## Francisella tularensis dnaK, Chaperone protein DnaK

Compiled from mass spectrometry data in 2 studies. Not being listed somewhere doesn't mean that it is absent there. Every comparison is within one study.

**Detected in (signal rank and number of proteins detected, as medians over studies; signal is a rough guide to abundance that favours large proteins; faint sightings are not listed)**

* cultured cells | no. 48 of 1300 (1 study)

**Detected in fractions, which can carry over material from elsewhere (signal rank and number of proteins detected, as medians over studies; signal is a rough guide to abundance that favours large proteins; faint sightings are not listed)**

* cultured cells, membranes | no. 140 of 1100 (1 study)

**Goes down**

* lpxD1 null mutant vs wild type, both at 18 °C [membrane-enriched fraction of Francisella tularensis subsp. novicida U112 cultures]: 1.8× (n=3)